## Metabolites identified in rat H9C2 heart-derived cells expressing HADHB lysine 292 variants

H9C2 is a cardiomyoblast line derived from embryonic rat heart. These cells were engineered to stably express HADHB, the beta subunit of the mitochondrial trifunctional protein that carries out the thiolase step of long-chain fatty acid beta-oxidation. The lines carried either the normal protein or a lysine 292 mutant: arginine mimics the unmodified residue and glutamate mimics succinylation. Results from all three lines are combined, and compounds were named by matching their fragment spectra to libraries.

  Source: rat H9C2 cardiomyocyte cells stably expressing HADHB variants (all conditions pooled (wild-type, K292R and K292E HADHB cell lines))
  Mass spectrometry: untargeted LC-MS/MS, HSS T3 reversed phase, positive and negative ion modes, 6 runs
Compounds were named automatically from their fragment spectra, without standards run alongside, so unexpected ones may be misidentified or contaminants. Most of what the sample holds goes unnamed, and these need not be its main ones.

Metabolite,Runs found in
3'-Dephosphocoenzyme A,2/6
Glutamine,2/6
S-Adenosylhomocysteine,2/6
Taurine,2/6
Tryptophan,2/6

3'-Dephosphocoenzyme A is the last intermediate on the route to coenzyme A, the carrier of acyl groups in beta-oxidation. S-adenosylhomocysteine is the by-product of methylation reactions. Taurine is a known abundant small molecule in heart cells. The replicates are separate cultures of a single cell line, not independent animals.